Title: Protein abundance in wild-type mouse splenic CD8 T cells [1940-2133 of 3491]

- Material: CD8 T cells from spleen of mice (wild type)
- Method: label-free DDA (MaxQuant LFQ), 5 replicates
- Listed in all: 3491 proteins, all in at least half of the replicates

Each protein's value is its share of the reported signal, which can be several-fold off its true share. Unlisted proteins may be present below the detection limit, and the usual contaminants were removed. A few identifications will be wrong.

1940. Rexo2 (Oligoribonuclease, mitochondrial) [Q9D8S4] — 40 ppm
1941. Man2c1 (Alpha-mannosidase 2C1) [Q91W89] — 40 ppm
1942. Dhrs4 (Dehydrogenase/reductase SDR family member 4) [Q99LB2] — 40 ppm
1943. Aaas (Aladin) [P58742] — 40 ppm
1944. P01852 (T-cell receptor beta-1 chain C region) — 40 ppm
1945. Cdk9 (Cyclin-dependent kinase 9) [Q99J95] — 40 ppm
1946. Bpnt1 (3'(2'),5'-bisphosphate nucleotidase 1) [Q9Z0S1] — 40 ppm
1947. Parp9 (Protein mono-ADP-ribosyltransferase PARP9) [Q8CAS9] — 40 ppm
1948. Cdipt (CDP-diacylglycerol--inositol 3-phosphatidyltransferase) [Q8VDP6] — 40 ppm
1949. Nipsnap1 (Protein NipSnap homolog 1) [O55125] — 40 ppm
1950. Ggh (Gamma-glutamyl hydrolase) [Q9Z0L8] — 40 ppm
1951. Aldh16a1 (Aldehyde dehydrogenase family 16 member A1) [Q571I9] — 40 ppm
1952. Acp5 (Tartrate-resistant acid phosphatase type 5) [Q05117] — 40 ppm, found in 4 of 5
1953. Ykt6 (Synaptobrevin homolog YKT6) [Q9CQW1] — 40 ppm
1954. Tcf7 (Transcription factor 7) [Q00417] — 40 ppm
1955. Rcn2 (Reticulocalbin-2) [Q8BP92] — 40 ppm
1956. Dnajc11 (DnaJ homolog subfamily C member 11) [Q5U458] — 40 ppm
1957. Stt3b (Dolichyl-diphosphooligosaccharide--protein glycosyltransferase subunit STT3B) [Q3TDQ1] — 40 ppm
1958. Man2a1 (Alpha-mannosidase 2) [P27046] — 39 ppm
1959. Parp14 (Protein mono-ADP-ribosyltransferase PARP14) [Q2EMV9] — 39 ppm
1960. Nol11 (Nucleolar protein 11) [Q8BJW5] — 39 ppm
1961. Ngdn (Neuroguidin) [Q9DB96] — 39 ppm
1962. Trim21 (E3 ubiquitin-protein ligase TRIM21) [Q62191] — 39 ppm
1963. Pcid2 (PCI domain-containing protein 2) [Q8BFV2] — 39 ppm
1964. Rab35 (Ras-related protein Rab-35) [Q6PHN9] — 39 ppm
1965. Saraf (Store-operated calcium entry-associated regulatory factor) [Q8R3Q0] — 39 ppm
1966. Fkbp2 (Peptidyl-prolyl cis-trans isomerase FKBP2) [P45878] — 39 ppm
1967. Nip7 (60S ribosome subunit biogenesis protein NIP7 homolog) [Q9CXK8] — 39 ppm
1968. Tdrp (Testis development-related protein) [Q8C5P7] — 39 ppm
1969. Dctn1 (Dynactin subunit 1) [O08788] — 39 ppm
1970. Mob2 (MOB kinase activator 2) [Q8VI63] — 39 ppm
1971. Ero1a (ERO1-like protein alpha) [Q8R180] — 39 ppm
1972. Fkbp15 (FK506-binding protein 15) [Q6P9Q6] — 39 ppm
1973. Ipo4 (Importin-4) [Q8VI75] — 39 ppm
1974. Tmed7 (Transmembrane p24-trafficking protein 7) [E9Q7G1] — 39 ppm
1975. Ints9 (Integrator complex subunit 9) [Q8K114] — 39 ppm
1976. Utp3 (Something about silencing protein 10) [Q9JI13] — 39 ppm
1977. Arl8a (ADP-ribosylation factor-like protein 8A) [Q8VEH3] — 38 ppm
1978. Ipo9 (Importin-9) [Q91YE6] — 38 ppm
1979. Pak1ip1 (p21-activated protein kinase-interacting protein 1) [Q9DCE5] — 38 ppm
1980. Pop1 (Processing of 1, ribonuclease P/MRP family, (S. cerevisiae)) [Q8K205] — 38 ppm
1981. Eif2d (Eukaryotic translation initiation factor 2D) [Q61211] — 38 ppm
1982. Sptlc2 (Serine palmitoyltransferase 2) [P97363] — 38 ppm
1983. Atad2 (ATPase family AAA domain-containing protein 2) [Q8CDM1] — 38 ppm
1984. Galns (N-acetylgalactosamine-6-sulfatase) [Q571E4] — 38 ppm
1985. Epb41l2 (Band 4.1-like protein 2) [O70318] — 38 ppm
1986. Rbm5 (RNA-binding protein 5) [Q91YE7] — 38 ppm
1987. Actr10 (Actin-related protein 10) [Q9QZB7] — 38 ppm
1988. Rbbp6 (E3 ubiquitin-protein ligase RBBP6) [P97868] — 38 ppm
1989. Nol7 (U3 small nucleolar RNA-associated protein NOL7) [Q9D7Z3] — 38 ppm
1990. Man2b1 (Lysosomal alpha-mannosidase) [O09159] — 38 ppm
1991. Mad1l1 (Mitotic spindle assembly checkpoint protein MAD1) [Q9WTX8] — 38 ppm
1992. Itsn2 (Intersectin-2) [Q9Z0R6] — 38 ppm
1993. Tubg1/Tubg2 (Tubulin gamma-1 chain) [P83887] — 38 ppm
1994. Arl3 (ADP-ribosylation factor-like protein 3) [Q9WUL7] — 38 ppm
1995. Parvg (Gamma-parvin) [Q9ERD8] — 38 ppm
1996. Mycbp2 (E3 ubiquitin-protein ligase MYCBP2) [Q7TPH6] — 38 ppm
1997. Mavs (Mitochondrial antiviral-signaling protein) [Q8VCF0] — 38 ppm
1998. Gga1 (ADP-ribosylation factor-binding protein GGA1) [Q8R0H9] — 37 ppm
1999. Mfap1b/Mfap1a (Microfibrillar-associated protein 1B) [C0HKD9] — 37 ppm
2000. Ufm1 (Ubiquitin-fold modifier 1) [P61961] — 37 ppm
2001. Strip1 (Striatin-interacting protein 1) [Q8C079] — 37 ppm
2002. Psmg1 (Proteasome assembly chaperone 1) [Q9JK23] — 37 ppm
2003. Gmpr2 (GMP reductase 2) [Q99L27] — 37 ppm
2004. Dpp9 (Dipeptidyl peptidase 9) [Q8BVG4] — 37 ppm
2005. Adnp (Activity-dependent neuroprotector homeobox protein) [Q9Z103] — 37 ppm
2006. Eps15l1 (Epidermal growth factor receptor substrate 15-like 1) [Q60902] — 37 ppm
2007. Mettl3 (N(6)-adenosine-methyltransferase catalytic subunit METTL3) [Q8C3P7] — 37 ppm
2008. Bax (Apoptosis regulator BAX) [Q07813] — 37 ppm
2009. Rbm6 (MKIAA4015 protein) [S4R1W5] — 37 ppm
2010. Bptf (Bromodomain PHD finger transcription factor) [E9Q6A7] — 37 ppm
2011. Ncor1 (Nuclear receptor corepressor 1) [Q60974] — 37 ppm
2012. Pdk3 ([Pyruvate dehydrogenase (acetyl-transferring)] kinase isozyme 3, mitochondrial) [Q922H2] — 37 ppm
2013. Psme3 (Proteasome activator complex subunit 3) [P61290] — 37 ppm
2014. Aspscr1 (Tether containing UBX domain for GLUT4) [Q8VBT9] — 37 ppm
2015. Slc4a1ap (Solute carrier family 4 (anion exchanger), member 1, adaptor protein) [E9Q585] — 37 ppm
2016. Gss (Glutathione synthetase) [P51855] — 36 ppm
2017. Lig1 (DNA ligase 1) [P37913] — 36 ppm
2018. Itpr2 (Inositol 1,4,5-trisphosphate-gated calcium channel ITPR2) [Q9Z329] — 36 ppm
2019. Clybl (Citramalyl-CoA lyase, mitochondrial) [Q8R4N0] — 36 ppm
2020. Cul4b (Cullin-4B) [A2A432] — 36 ppm
2021. Mcpt8 (Mast cell protease 8) [P43430] — 36 ppm
2022. Ric8a (Chaperone Ric-8A) [Q3TIR3] — 36 ppm
2023. Las1l (Ribosomal biogenesis protein LAS1L) [A2BE28] — 36 ppm
2024. Setd1a (Histone-lysine N-methyltransferase SETD1A) [E9PYH6] — 36 ppm
2025. Cd3d (T-cell surface glycoprotein CD3 delta chain) [P04235] — 36 ppm
2026. Ap3d1 (AP-3 complex subunit delta-1) [O54774] — 36 ppm
2027. Mov10 (Putative helicase MOV-10) [P23249] — 36 ppm
2028. Noc4l (Nucleolar complex protein 4 homolog) [Q8BHY2] — 36 ppm
2029. Apool (MICOS complex subunit Mic27) [Q78IK4] — 36 ppm
2030. Suox (Sulfite oxidase, mitochondrial) [Q8R086] — 36 ppm
2031. Rab27a (Ras-related protein Rab-27A) [Q9ERI2] — 36 ppm
2032. Atg7 (Ubiquitin-like modifier-activating enzyme ATG7) [Q9D906] — 36 ppm
2033. Rpl38 (Large ribosomal subunit protein eL38) [Q9JJI8] — 36 ppm
2034. Prkdc (DNA-dependent protein kinase catalytic subunit) [P97313] — 36 ppm
2035. Zc3h13 (Zinc finger CCCH domain-containing protein 13) [E9Q784] — 36 ppm
2036. Pum1 (Pumilio homolog 1) [Q80U78] — 36 ppm
2037. Zpr1 (Zinc finger protein ZPR1) [Q62384] — 36 ppm
2038. Ints14 (Integrator complex subunit 14) [Q8R3P6] — 36 ppm
2039. Pcnp (PEST proteolytic signal-containing nuclear protein) [Q6P8I4] — 35 ppm
2040. Itgb1 (Integrin beta-1) [P09055] — 35 ppm
2041. Wdr74 (WD repeat-containing protein 74) [Q8VCG3] — 35 ppm
2042. Arhgap27 (Rho GTPase-activating protein 27) [A2AB59] — 35 ppm
2043. Rgs14 (Regulator of G-protein signaling 14) [P97492] — 35 ppm
2044. Zc3h4 (Zinc finger CCCH domain-containing protein 4) [Q6ZPZ3] — 35 ppm
2045. Tle3 (Transducin-like enhancer protein 3) [Q08122] — 35 ppm
2046. Anapc1 (Anaphase-promoting complex subunit 1) [P53995] — 35 ppm
2047. Rrp7a (Ribosomal RNA-processing protein 7 homolog A) [Q9D1C9] — 35 ppm
2048. Ndufb10 (NADH dehydrogenase [ubiquinone] 1 beta subcomplex subunit 10) [Q9DCS9] — 35 ppm
2049. Prkcd (Protein kinase C delta type) [P28867] — 35 ppm
2050. Epx (Eosinophil peroxidase) [P49290] — 35 ppm
2051. Spin1 (Spindlin-1) [Q61142] — 35 ppm
2052. Eps15 (Epidermal growth factor receptor substrate 15) [P42567] — 35 ppm
2053. Dennd4c (DENN domain-containing protein 4C) [A6H8H2] — 35 ppm
2054. Atad1 (Outer mitochondrial transmembrane helix translocase) [Q9D5T0] — 35 ppm
2055. Alad (Delta-aminolevulinic acid dehydratase) [P10518] — 35 ppm
2056. Ptpn22 (Tyrosine-protein phosphatase non-receptor type 22) [P29352] — 35 ppm
2057. Osbp (Oxysterol-binding protein 1) [Q3B7Z2] — 35 ppm
2058. Smc2 (Structural maintenance of chromosomes protein 2) [Q8CG48] — 35 ppm
2059. Tmed2 (Transmembrane emp24 domain-containing protein 2) [Q9R0Q3] — 35 ppm
2060. Emc1 (ER membrane protein complex subunit 1) [Q8C7X2] — 35 ppm
2061. Dnajb6 (DnaJ homolog subfamily B member 6) [O54946] — 35 ppm
2062. Pmpcb (Mitochondrial-processing peptidase subunit beta) [Q9CXT8] — 35 ppm
2063. Smap (Small acidic protein) [Q9R0P4] — 35 ppm
2064. Ubxn4 (UBX domain-containing protein 4) [Q8VCH8] — 35 ppm
2065. Rsu1 (Ras suppressor protein 1) [Q01730] — 35 ppm
2066. Acp1 (Low molecular weight phosphotyrosine protein phosphatase) [Q9D358] — 35 ppm
2067. Rbm42 (RNA-binding protein 42) [Q91V81] — 34 ppm
2068. Rbm27 (RNA-binding protein 27) [Q5SFM8] — 34 ppm
2069. Dctn2 (Dynactin subunit 2) [Q99KJ8] — 34 ppm
2070. Srbd1 (S1 RNA-binding domain-containing protein 1) [Q497V5] — 34 ppm
2071. Lrch3 (DISP complex protein LRCH3) [Q8BVU0] — 34 ppm
2072. Usp10 (Ubiquitin carboxyl-terminal hydrolase 10) [P52479] — 34 ppm
2073. Stx8 (Syntaxin-8) [O88983] — 34 ppm
2074. Cyb5a (Cytochrome b5) [P56395] — 34 ppm
2075. Ndrg3 (Protein NDRG3) [Q9QYF9] — 34 ppm
2076. Tmppe (Transmembrane protein with metallophosphoesterase domain) [D3Z286] — 34 ppm
2077. Znf148 (Zinc finger protein 148) [Q61624] — 34 ppm
2078. Dstn (Destrin) [Q9R0P5] — 34 ppm
2079. Czib (CXXC motif containing zinc binding protein) [Q8BHG2] — 34 ppm
2080. Tbcd (Tubulin-specific chaperone D) [Q8BYA0] — 34 ppm
2081. Fxr1 (RNA-binding protein FXR1) [Q61584] — 34 ppm
2082. Slc12a7 (Solute carrier family 12 member 7) [Q9WVL3] — 34 ppm
2083. Tradd (Tumor necrosis factor receptor type 1-associated DEATH domain protein) [Q3U0V2] — 34 ppm
2084. Ipcef1 (Interactor protein for cytohesin exchange factors 1) [Q5DU31] — 34 ppm
2085. Oas1a (2'-5'-oligoadenylate synthase 1A) [P11928] — 34 ppm
2086. Coq6 (Ubiquinone biosynthesis monooxygenase COQ6, mitochondrial) [Q8R1S0] — 34 ppm
2087. Ufl1 (E3 UFM1-protein ligase 1) [Q8CCJ3] — 34 ppm
2088. Mbd2 (Methyl-CpG-binding domain protein 2) [Q9Z2E1] — 33 ppm
2089. Akap8l (A-kinase anchor protein 8-like) [Q9R0L7] — 33 ppm
2090. Carm1 (Histone-arginine methyltransferase CARM1) [Q9WVG6] — 33 ppm
2091. Bzw2 (eIF5-mimic protein 1) [Q91VK1] — 33 ppm
2092. Ppbp (Chemokine (C-X-C motif) ligand 7, isoform CRA_b) [Q9EQI5] — 33 ppm, found in 4 of 5
2093. Phf6 (PHD finger protein 6) [Q9D4J7] — 33 ppm
2094. Malt1 (Mucosa-associated lymphoid tissue lymphoma translocation protein 1 homolog) [Q2TBA3] — 33 ppm
2095. Scrn2 (Secernin-2) [Q8VCA8] — 33 ppm
2096. Ddx55 (ATP-dependent RNA helicase DDX55) [Q6ZPL9] — 33 ppm
2097. Ngly1 (Peptide-N(4)-(N-acetyl-beta-glucosaminyl)asparagine amidase) [Q9JI78] — 33 ppm
2098. Agps (Alkyldihydroxyacetonephosphate synthase, peroxisomal) [Q8C0I1] — 33 ppm
2099. Gnl2 (Nucleolar GTP-binding protein 2) [Q99LH1] — 33 ppm
2100. Fabp5 (Fatty acid-binding protein 5) [Q05816] — 33 ppm
2101. Eif2b5 (Translation initiation factor eIF2B subunit epsilon) [Q8CHW4] — 33 ppm
2102. Psmf1 (Proteasome inhibitor PI31 subunit) [Q8BHL8] — 33 ppm
2103. Sdhc (Succinate dehydrogenase cytochrome b560 subunit, mitochondrial) [Q9CZB0] — 33 ppm
2104. Apip (Methylthioribulose-1-phosphate dehydratase) [Q9WVQ5] — 33 ppm
2105. Cr1l (Complement component receptor 1-like protein) [Q64735] — 33 ppm
2106. Rsf1 (Remodeling and spacing factor 1) [E9PWW9] — 33 ppm
2107. Ndufb7 (NADH dehydrogenase [ubiquinone] 1 beta subcomplex subunit 7) [Q9CR61] — 33 ppm
2108. Tmem209 (Transmembrane protein 209) [Q8BRG8] — 33 ppm
2109. Nop16 (Nucleolar protein 16) [Q9CPT5] — 33 ppm
2110. Yme1l1 (ATP-dependent zinc metalloprotease YME1L1) [O88967] — 33 ppm
2111. Cd2 (T-cell surface antigen CD2) [P08920] — 33 ppm
2112. Nosip (Nitric oxide synthase-interacting protein) [Q9D6T0] — 33 ppm
2113. Dido1 (Death-inducer obliterator 1) [Q8C9B9] — 33 ppm
2114. Tbcel (Tubulin-specific chaperone cofactor E-like protein) [Q8C5W3] — 33 ppm
2115. Foxp1 (Forkhead box protein P1) [P58462] — 33 ppm
2116. Plekho2 (Pleckstrin homology domain-containing family O member 2) [Q8K124] — 32 ppm
2117. Sidt1 (SID1 transmembrane family member 1) [Q6AXF6] — 32 ppm
2118. Washc2 (WASH complex subunit 2) [Q6PGL7] — 32 ppm
2119. Dhx30 (ATP-dependent RNA helicase DHX30) [Q99PU8] — 32 ppm
2120. Mapk15 (Mitogen-activated protein kinase 15) [Q80Y86] — 32 ppm, found in 3 of 5
2121. Dhx29 (ATP-dependent RNA helicase DHX29) [Q6PGC1] — 32 ppm
2122. mKIAA0577 (MKIAA0577 protein) [G3X8X0] — 32 ppm
2123. Metap1 (Methionine aminopeptidase 1) [Q8BP48] — 32 ppm
2124. Igf2r (Cation-independent mannose-6-phosphate receptor) [Q07113] — 32 ppm
2125. Grwd1 (Glutamate-rich WD repeat-containing protein 1) [Q810D6] — 32 ppm
2126. Hmbs (Porphobilinogen deaminase) [P22907] — 32 ppm
2127. Gsk3a (Glycogen synthase kinase-3 alpha) [Q2NL51] — 32 ppm
2128. Akr1c13 (Aldo-keto reductase family 1 member C13) [Q8VC28] — 32 ppm
2129. Wbp2 (WW domain-binding protein 2) [P97765] — 32 ppm
2130. Agpat3 (1-acyl-sn-glycerol-3-phosphate acyltransferase gamma) [Q9D517] — 32 ppm
2131. F13a1 (Coagulation factor XIII A chain) [Q8BH61] — 32 ppm
2132. Ppp4r2 (Serine/threonine-protein phosphatase 4 regulatory subunit 2) [Q0VGB7] — 32 ppm
2133. Sp140 (Sp140 nuclear body protein) [Q6NSQ5] — 32 ppm